Title: Human circulating erythrocytes compared with circulating reticulocytes

In the bloodstream, reticulocytes complete their maturation into erythrocytes by degrading leftover ribosomes and translation machinery and remodelling their membrane. Here erythrocytes and reticulocytes were each isolated from peripheral blood and compared by label-free mass spectrometry.

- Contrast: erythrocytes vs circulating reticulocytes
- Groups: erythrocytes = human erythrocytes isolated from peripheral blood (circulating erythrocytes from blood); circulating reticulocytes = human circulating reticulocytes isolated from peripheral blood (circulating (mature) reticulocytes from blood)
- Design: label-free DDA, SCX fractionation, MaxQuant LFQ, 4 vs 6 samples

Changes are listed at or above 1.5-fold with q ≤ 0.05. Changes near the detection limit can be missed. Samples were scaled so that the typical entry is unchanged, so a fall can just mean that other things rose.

Of 772 proteins compared, 130 were higher and 148 lower in “erythrocytes” than in “circulating reticulocytes”.

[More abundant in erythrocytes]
Gene name,Protein id,Description,Fold
GYPA,P02724,Glycophorin-A,5.4-fold
ADPRS,Q9NX46,ADP-ribosylhydrolase ARH3,4.5-fold
ANXA5,P08758,Annexin A5,3.8-fold
PTRHD1,Q6GMV3,Putative peptidyl-tRNA hydrolase PTRHD1,3.7-fold
GNG2,P59768,Guanine nucleotide-binding protein G(I)/G(S)/G(O) subunit gamma-2,3.6-fold
BLMH,Q13867,Bleomycin hydrolase,3.6-fold
DBI,P07108,Acyl-CoA-binding protein,3.3-fold
MTAP,Q13126,S-methyl-5'-thioadenosine phosphorylase,3.1-fold
TXNDC17,Q9BRA2,Thioredoxin domain-containing protein 17,3.1-fold
RIDA,P52758,2-iminobutanoate/2-iminopropanoate deaminase,3-fold
GGCT,O75223,Gamma-glutamylcyclotransferase,3-fold
AKR7A2,O43488,Aflatoxin B1 aldehyde reductase member 2,2.8-fold
QDPR,P09417,Dihydropteridine reductase,2.8-fold
NSF,P46459,Vesicle-fusing ATPase,2.7-fold
PEPD,P12955,Xaa-Pro dipeptidase,2.7-fold
ARHGDIA,P52565,Rho GDP-dissociation inhibitor 1,2.6-fold
PRDX1,Q06830,Peroxiredoxin-1,2.5-fold
GSTO1,P78417,Glutathione S-transferase omega-1,2.5-fold
CUL5,Q93034,Cullin-5,2.5-fold
C9orf40,Q8IXQ3,Uncharacterized protein C9orf40,2.5-fold
SOD1,P00441,Superoxide dismutase [Cu-Zn],2.5-fold
ASL,P04424,Argininosuccinate lyase,2.4-fold
LXN,Q9BS40,Latexin,2.4-fold
PGM2,Q96G03,Phosphopentomutase,2.4-fold
S100A6,P06703,Protein S100-A6,2.4-fold
DHRS11,Q6UWP2,Dehydrogenase/reductase SDR family member 11,2.4-fold
MTPN,P58546,Myotrophin,2.4-fold
TKT,P29401,Transketolase,2.4-fold
LTA4H,P09960,Leukotriene A-4 hydrolase,2.3-fold
TPM3,P06753,Tropomyosin alpha-3 chain,2.3-fold
ALDH1A1,P00352,Aldehyde dehydrogenase 1A1,2.3-fold
FLOT1,O75955,Flotillin-1,2.3-fold
TMOD1,P28289,Tropomodulin-1,2.3-fold
COPS7B,Q9H9Q2,COP9 signalosome complex subunit 7b,2.3-fold
DNPH1,O43598,5-hydroxymethyl-dUMP N-hydrolase,2.3-fold
RAD23A,P54725,UV excision repair protein RAD23 homolog A,2.3-fold
PEBP1,P30086,Phosphatidylethanolamine-binding protein 1,2.3-fold
SERPINB1,P30740,Leukocyte elastase inhibitor,2.3-fold
CBR1,P16152,Carbonyl reductase [NADPH] 1,2.3-fold
NIT1,Q86X76,Deaminated glutathione amidase,2.3-fold
LDHA,P00338,L-lactate dehydrogenase A chain,2.2-fold
GNPDA1,P46926,Glucosamine-6-phosphate deaminase 1,2.2-fold
ACP1,P24666,Low molecular weight phosphotyrosine protein phosphatase,2.2-fold
PGLS,O95336,6-phosphogluconolactonase,2.2-fold
NUDT5,Q9UKK9,ADP-sugar pyrophosphatase,2.2-fold
DCTN3,O75935,Dynactin subunit 3,2.2-fold
CA1,P00915,Carbonic anhydrase 1,2.2-fold
AHCY,P23526,Adenosylhomocysteinase,2.2-fold
NAPRT,Q6XQN6,Nicotinate phosphoribosyltransferase,2.2-fold
PRDX6,P30041,Peroxiredoxin-6,2.2-fold
FABP5,Q01469,Fatty acid-binding protein 5,2.2-fold
DMTN,Q08495,Dematin,2.2-fold
NANS,Q9NR45,N-acetylneuraminate-9-phosphate synthase,2.1-fold
FKBP1A,P62942,Peptidyl-prolyl cis-trans isomerase FKBP1A,2.1-fold
CYB5A,P00167,Cytochrome b5,2.1-fold
MSN,P26038,Moesin,2.1-fold
BPNT1,O95861,"3'(2'),5'-bisphosphate nucleotidase 1",2.1-fold
ARHGDIB,P52566,Rho GDP-dissociation inhibitor 2,2.1-fold
ABHD14B,Q96IU4,Putative protein-lysine deacylase ABHD14B,2.1-fold
SPTA1,P02549,"Spectrin alpha chain, erythrocytic 1",2.1-fold
FLOT2,Q14254,Flotillin-2,2.1-fold
PRDX2,P32119,Peroxiredoxin-2,2.1-fold
PARK7,Q99497,Parkinson disease protein 7,2.1-fold
UBE2N,P61088,Ubiquitin-conjugating enzyme E2 N,2.1-fold
GSS,P48637,Glutathione synthetase,2.1-fold
NME1,P15531,Nucleoside diphosphate kinase A,2-fold
GDI1,P31150,Rab GDP dissociation inhibitor alpha,2-fold
LDHB,P07195,L-lactate dehydrogenase B chain,2-fold
TPM1,P09493,Tropomyosin alpha-1 chain,2-fold
GOT1,P17174,"Aspartate aminotransferase, cytoplasmic",2-fold
WDR77,Q9BQA1,Methylosome protein WDR77,2-fold
APEH,P13798,Acylamino-acid-releasing enzyme,2-fold
TPP2,P29144,Tripeptidyl-peptidase 2,2-fold
GPX1,P07203,Glutathione peroxidase 1,2-fold
PSMA7,O14818,Proteasome subunit alpha type-7,2-fold
VCP,P55072,Transitional endoplasmic reticulum ATPase,2-fold
HBD,P02042,Hemoglobin subunit delta,1.9-fold
UBA1,P22314,Ubiquitin-like modifier-activating enzyme 1,1.9-fold
SORD,Q00796,Sorbitol dehydrogenase,1.9-fold
OLA1,Q9NTK5,Obg-like ATPase 1,1.9-fold
CAT,P04040,Catalase,1.9-fold
ADD1,P35611,Alpha-adducin,1.9-fold
EIF6,P56537,Eukaryotic translation initiation factor 6,1.9-fold
FH,P07954,"Fumarate hydratase, mitochondrial",1.9-fold
DPP3,Q9NY33,Dipeptidyl peptidase 3,1.9-fold
RAN,P62826,GTP-binding nuclear protein Ran,1.9-fold
PGAM1,P18669,Phosphoglycerate mutase 1,1.9-fold
ALDH9A1,P49189,4-trimethylaminobutyraldehyde dehydrogenase,1.9-fold
HBQ1,P09105,Hemoglobin subunit theta-1,1.9-fold
RFESD,Q8TAC1,Rieske domain-containing protein,1.9-fold
PAFAH1B1,P43034,Platelet-activating factor acetylhydrolase IB subunit beta,1.9-fold
TKFC,Q3LXA3,Triokinase/FMN cyclase,1.9-fold
SPTB,P11277,"Spectrin beta chain, erythrocytic",1.9-fold
TXN,P10599,Thioredoxin,1.9-fold
FAF1,Q9UNN5,FAS-associated factor 1,1.9-fold
CA2,P00918,Carbonic anhydrase 2,1.9-fold
ADD2,P35612,Beta-adducin,1.8-fold
S100A4,P26447,Protein S100-A4,1.8-fold
LANCL1,O43813,Glutathione S-transferase LANCL1,1.8-fold
ESD,P10768,S-formylglutathione hydrolase,1.8-fold
PGK1,P00558,Phosphoglycerate kinase 1,1.8-fold
PSMA1,P25786,Proteasome subunit alpha type-1,1.8-fold
TGM2,P21980,Protein-glutamine gamma-glutamyltransferase 2,1.8-fold
ALDOA,P04075,Fructose-bisphosphate aldolase A,1.8-fold
GFUS,Q13630,GDP-L-fucose synthase,1.8-fold
TBCA,O75347,Tubulin-specific chaperone A,1.8-fold
ENO1,P06733,Alpha-enolase,1.8-fold
RNH1,P13489,Ribonuclease inhibitor,1.8-fold
NSFL1C,Q9UNZ2,NSFL1 cofactor p47,1.7-fold
MDH1,P40925,"Malate dehydrogenase, cytoplasmic",1.7-fold
USP5,P45974,Ubiquitin carboxyl-terminal hydrolase 5,1.7-fold
TALDO1,P37837,Transaldolase,1.7-fold
PRPSAP2,O60256,Phosphoribosyl pyrophosphate synthase-associated protein 2,1.7-fold
UGP2,Q16851,UTP--glucose-1-phosphate uridylyltransferase,1.7-fold
DNAJB2,P25686,DnaJ homolog subfamily B member 2,1.7-fold
CAPN1,P07384,Calpain-1 catalytic subunit,1.7-fold
PGD,P52209,"6-phosphogluconate dehydrogenase, decarboxylating",1.7-fold
EPB42,P16452,Protein 4.2,1.7-fold
STOM,P27105,Stomatin,1.7-fold
PRMT5,O14744,Protein arginine N-methyltransferase 5,1.6-fold
EPB41,P11171,Protein 4.1,1.6-fold
TPI1,P60174,Triosephosphate isomerase,1.6-fold
CAND1,Q86VP6,Cullin-associated NEDD8-dissociated protein 1,1.6-fold
UCHL3,P15374,Ubiquitin carboxyl-terminal hydrolase isozyme L3,1.6-fold
ANK1,P16157,Ankyrin-1,1.6-fold
STIP1,P31948,Stress-induced-phosphoprotein 1,1.6-fold
USP14,P54578,Ubiquitin carboxyl-terminal hydrolase 14,1.6-fold
RDX,P35241,Radixin,1.5-fold
ST13/ST13P5,P50502,Hsc70-interacting protein,1.5-fold
SLC2A1,P11166,"Solute carrier family 2, facilitated glucose transporter member 1",1.5-fold

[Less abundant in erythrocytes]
Gene,Accession,Description,Fold
EEF2,P13639,Elongation factor 2,1200-fold
EEF1A1/EEF1A1P5/EEF1A2,P68104,Elongation factor 1-alpha 1,970-fold
RPLP0/RPLP0P6,P05388,Large ribosomal subunit protein uL10,170-fold
PTMA,P06454,Prothymosin alpha,110-fold
AARS1,P49588,"Alanine--tRNA ligase, cytoplasmic",68-fold
STMN1,P16949,Stathmin,57-fold
SARS1,P49591,"Serine--tRNA ligase, cytoplasmic",52-fold
TUBA1B,P68363,Tubulin alpha-1B chain,48-fold
EEF1D,P29692,Elongation factor 1-delta,35-fold
HBM,Q6B0K9,Hemoglobin subunit mu,35-fold
TUBB4B,P68371,Tubulin beta-4B chain,31-fold
FARSB,Q9NSD9,Phenylalanine--tRNA ligase beta subunit,29-fold
TLN1,Q9Y490,Talin-1,28-fold
RPLP2,P05387,Large ribosomal subunit protein P2,27-fold
CAD,P27708,Multifunctional protein CAD,25-fold
TARS1,P26639,"Threonine--tRNA ligase 1, cytoplasmic",25-fold
EIF4G1,Q04637,Eukaryotic translation initiation factor 4 gamma 1,22-fold
NACA,Q13765,Nascent polypeptide-associated complex subunit alpha,22-fold
DDX3X,O00571,ATP-dependent RNA helicase DDX3X,20-fold
TPT1,P13693,Translationally-controlled tumor protein,19-fold
MAP2K3,P46734,Dual specificity mitogen-activated protein kinase kinase 3,17-fold
GART,P22102,Trifunctional purine biosynthetic protein adenosine-3,15-fold
CCNDBP1,O95273,Cyclin-D1-binding protein 1,15-fold
Mgu,P10746,Uroporphyrinogen-III synthase,15-fold
YBX1,P67809,Y-box-binding protein 1,13-fold
BAG6,P46379,Large proline-rich protein BAG6,13-fold
FKBP3,Q00688,Peptidyl-prolyl cis-trans isomerase FKBP3,12-fold
EIF2S2,P20042,Eukaryotic translation initiation factor 2 subunit 2,12-fold
HSPD1,P10809,"60 kDa heat shock protein, mitochondrial",11-fold
PABPC1,P11940,Polyadenylate-binding protein 1,10-fold
PDAP1,Q13442,28 kDa heat- and acid-stable phosphoprotein,10-fold
TLN2,Q9Y4G6,Talin-2,9.1-fold
RRM1,P23921,Ribonucleoside-diphosphate reductase large subunit,8.6-fold
HNRNPK,P61978,Heterogeneous nuclear ribonucleoprotein K,8.4-fold
TTLL12,Q14166,Tubulin--tyrosine ligase-like protein 12,8.3-fold
DCAF11,Q8TEB1,DDB1- and CUL4-associated factor 11,8.3-fold
GSPT1,P15170,Eukaryotic peptide chain release factor GTP-binding subunit ERF3A,8.2-fold
PCBP1,Q15365,Poly(rC)-binding protein 1,7.8-fold
EIF3J,O75822,Eukaryotic translation initiation factor 3 subunit J,7.8-fold
TNS1,Q9HBL0,Tensin-1,7-fold
IDH2,P48735,"Isocitrate dehydrogenase [NADP], mitochondrial",6.9-fold
OSBP2,Q969R2,Oxysterol-binding protein 2,6.3-fold
EIF2S3/EIF2S3B,P41091,Eukaryotic translation initiation factor 2 subunit 3,6.3-fold
OPTN,Q96CV9,Optineurin,6.2-fold
STAT5B/STAT5A,P51692,Signal transducer and activator of transcription 5B,5.7-fold
AP2A1,O95782,AP-2 complex subunit alpha-1,5.4-fold
VBP1,P61758,Prefoldin subunit 3,5.3-fold
AHSP,Q9NZD4,Alpha-hemoglobin-stabilizing protein,5.3-fold
ABCE1,P61221,ATP-binding cassette sub-family E member 1,5-fold
AP2S1,P53680,AP-2 complex subunit sigma,5-fold
CDV3,Q9UKY7,Protein CDV3 homolog,5-fold
AP2M1,Q96CW1,AP-2 complex subunit mu,5-fold
HNRNPF,P52597,Heterogeneous nuclear ribonucleoprotein F,4.9-fold
ACTR3,P61158,Actin-related protein 3,4.8-fold
CTPS1,P17812,CTP synthase 1,4.7-fold
HNRNPH1,P31943,Heterogeneous nuclear ribonucleoprotein H,4.6-fold
MTHFD1,P11586,"C-1-tetrahydrofolate synthase, cytoplasmic",4.4-fold
EIF2S1,P05198,Eukaryotic translation initiation factor 2 subunit 1,4.4-fold
ATG4A,Q8WYN0,Cysteine protease ATG4A,4.3-fold
HMBS,P08397,Porphobilinogen deaminase,4.2-fold
PLAA,Q9Y263,Phospholipase A-2-activating protein,4.1-fold
SUGT1,Q9Y2Z0,Protein SGT1 homolog,4-fold
EIF2B2,P49770,Translation initiation factor eIF2B subunit beta,4-fold
NT5C3A,Q9H0P0,Cytosolic 5'-nucleotidase 3A,4-fold
UROD,P06132,Uroporphyrinogen decarboxylase,3.9-fold
MAP2K2,P36507,Dual specificity mitogen-activated protein kinase kinase 2,3.8-fold
ADRM1,Q16186,Proteasomal ubiquitin receptor ADRM1,3.8-fold
CSNK2A1/CSNK2A3,P68400,Casein kinase II subunit alpha,3.8-fold
IPO5,O00410,Importin-5,3.8-fold
AP1B1,Q10567,AP-1 complex subunit beta-1,3.8-fold
EHBP1L1,Q8N3D4,EH domain-binding protein 1-like protein 1,3.7-fold
CD99,P14209,CD99 antigen,3.7-fold
HBS1L,Q9Y450,HBS1-like protein,3.6-fold
SYNCRIP,O60506,Heterogeneous nuclear ribonucleoprotein Q,3.6-fold
PRDX5,P30044,"Peroxiredoxin-5, mitochondrial",3.5-fold
SLK,Q9H2G2,STE20-like serine/threonine-protein kinase,3.5-fold
XPO7,Q9UIA9,Exportin-7,3.5-fold
PPME1,Q9Y570,Protein phosphatase methylesterase 1,3.4-fold
HARS1,P12081,"Histidine--tRNA ligase, cytoplasmic",3.3-fold
MYL4,P12829,Myosin light chain 4,3.3-fold
PURA,Q00577,Transcriptional activator protein Pur-alpha,3.2-fold
CLTC,Q00610,Clathrin heavy chain 1,3.2-fold
EIF2B1,Q14232,Translation initiation factor eIF2B subunit alpha,3.1-fold
NPL,Q9BXD5,N-acetylneuraminate lyase,3.1-fold
YWHAH,Q04917,14-3-3 protein eta,3.1-fold
EPS15,P42566,Epidermal growth factor receptor substrate 15,3.1-fold
PFDN2,Q9UHV9,Prefoldin subunit 2,3-fold
ASAP1,Q9ULH1,"Arf-GAP with SH3 domain, ANK repeat and PH domain-containing protein 1",3-fold
ATG4B,Q9Y4P1,Cysteine protease ATG4B,2.9-fold
TUBA4A,P68366,Tubulin alpha-4A chain,2.9-fold
USP7,Q93009,Ubiquitin carboxyl-terminal hydrolase 7,2.9-fold
UCHL5,Q9Y5K5,Ubiquitin carboxyl-terminal hydrolase isozyme L5,2.9-fold
CALM3/CALM2/CALM1,P0DP25,Calmodulin-3,2.8-fold
CLIC2,O15247,Chloride intracellular channel protein 2,2.7-fold
DDB1,Q16531,DNA damage-binding protein 1,2.7-fold
RANGAP1,P46060,Ran GTPase-activating protein 1,2.7-fold
ELOB,Q15370,Elongin-B,2.7-fold
AHSA1,O95433,Activator of 90 kDa heat shock protein ATPase homolog 1,2.7-fold
RARS1,P54136,"Arginine--tRNA ligase, cytoplasmic",2.7-fold
CTTN,Q14247,Src substrate cortactin,2.6-fold
UBR4,Q5T4S7,E3 ubiquitin-protein ligase UBR4,2.6-fold
STK24,Q9Y6E0,Serine/threonine-protein kinase 24,2.6-fold
EIF4A1,P60842,Eukaryotic initiation factor 4A-I,2.6-fold
CUL4A,Q13619,Cullin-4A,2.5-fold
EHD1,Q9H4M9,EH domain-containing protein 1,2.5-fold
ZC3HAV1,Q7Z2W4,Zinc finger CCCH-type antiviral protein 1,2.5-fold
HUWE1,Q7Z6Z7,E3 ubiquitin-protein ligase HUWE1,2.5-fold
ATG3,Q9NT62,Ubiquitin-like-conjugating enzyme ATG3,2.5-fold
TXNL1,O43396,Thioredoxin-like protein 1,2.5-fold
PFDN1,O60925,Prefoldin subunit 1,2.5-fold
PTGES3,Q15185,Prostaglandin E synthase 3,2.4-fold
ELOC,Q15369,Elongin-C,2.4-fold
RPS6KA3,P51812,Ribosomal protein S6 kinase alpha-3,2.3-fold
HSPH1,Q92598,Heat shock protein 105 kDa,2.3-fold
GABARAPL2,P60520,Gamma-aminobutyric acid receptor-associated protein-like 2,2.2-fold
PAICS,P22234,Bifunctional phosphoribosylaminoimidazole carboxylase/phosphoribosylaminoimidazole succinocarboxamide synthetase,2.1-fold
GMPS,P49915,GMP synthase [glutamine-hydrolyzing],2.1-fold
HSP90AB1,P08238,Heat shock protein HSP 90-beta,2.1-fold
CCT7,Q99832,T-complex protein 1 subunit eta,2.1-fold
AP2B1,P63010,AP-2 complex subunit beta,2-fold
CDC37,Q16543,Hsp90 co-chaperone Cdc37,2-fold
PSMD11,O00231,26S proteasome non-ATPase regulatory subunit 11,2-fold
PKLR,P30613,Pyruvate kinase PKLR,2-fold
PSMD12,O00232,26S proteasome non-ATPase regulatory subunit 12,1.9-fold
DNM2,P50570,Dynamin-2,1.9-fold
PSMD3,O43242,26S proteasome non-ATPase regulatory subunit 3,1.9-fold
CCT2,P78371,T-complex protein 1 subunit beta,1.9-fold
NAP1L4,Q99733,Nucleosome assembly protein 1-like 4,1.9-fold
SNX2,O60749,Sorting nexin-2,1.9-fold
KPNB1,Q14974,Importin subunit beta-1,1.9-fold
PA2G4,Q9UQ80,Proliferation-associated protein 2G4,1.9-fold
STAM,Q92783,Signal transducing adapter molecule 1,1.9-fold
EIF5A/EIF5AL1,P63241,Eukaryotic translation initiation factor 5A-1,1.9-fold
CARM1,Q86X55,Histone-arginine methyltransferase CARM1,1.8-fold
CCT3,P49368,T-complex protein 1 subunit gamma,1.8-fold
PPP2R1B,P30154,Serine/threonine-protein phosphatase 2A 65 kDa regulatory subunit A beta isoform,1.8-fold
CRKL,P46109,Crk-like protein,1.8-fold
MAPRE1,Q15691,Microtubule-associated protein RP/EB family member 1,1.8-fold
USP9X,Q93008,Ubiquitin carboxyl-terminal hydrolase 9X,1.8-fold
CSE1L,P55060,Exportin-2,1.8-fold
CCT4,P50991,T-complex protein 1 subunit delta,1.7-fold
PPP6R3,Q5H9R7,Serine/threonine-protein phosphatase 6 regulatory subunit 3,1.7-fold
TCP1,P17987,T-complex protein 1 subunit alpha,1.7-fold
CCT8,P50990,T-complex protein 1 subunit theta,1.7-fold
YWHAQ,P27348,14-3-3 protein theta,1.6-fold
RUVBL1,Q9Y265,RuvB-like 1,1.6-fold
PSMD6,Q15008,26S proteasome non-ATPase regulatory subunit 6,1.6-fold
UBE2O,Q9C0C9,(E3-independent) E2 ubiquitin-conjugating enzyme,1.5-fold

The strongest losses in erythrocytes are translation proteins: elongation factors EEF2, EEF1A1 and EEF1D, ribosomal P proteins, tRNA ligases and EIF4G1. Tubulins, talin-1 and stathmin also fall, consistent with clearance of the cytoskeletal and protein-synthesis remnants of the reticulocyte. Because so much is removed, part of the modest rise in remaining cytosolic enzymes may reflect their larger relative share rather than new accumulation.